**Canis lupus Leucine zipper and EF-hand containing transmembrane protein 1 (LETM1)**

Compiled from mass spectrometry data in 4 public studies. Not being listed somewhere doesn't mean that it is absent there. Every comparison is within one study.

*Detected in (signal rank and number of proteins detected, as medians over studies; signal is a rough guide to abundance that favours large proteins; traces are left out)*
• MDCK cells (Canis lupus familiaris with Influenza A virus)  #680 of 1300 (1 study)
• SI-6 cells (Canis lupus familiaris with Influenza A virus)  #720 of 1300 (1 study)
• endothelial colony-forming cells  #1700 of 7200 (1 study)
• mammary tumor  #950 of 2000 (1 study)

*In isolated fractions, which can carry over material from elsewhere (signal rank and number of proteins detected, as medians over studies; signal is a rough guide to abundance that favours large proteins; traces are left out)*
• distal colon, mucus  #480 of 3600 (1 study)
• proximal colon, mucus  #540 of 3200 (1 study)
• ileum, mucus  #540 of 3100 (1 study)
• cecum, mucus  #530 of 2700 (1 study)
• jejunum, mucus  #620 of 3500 (1 study)
• duodenum, mucus  #640 of 3300 (1 study)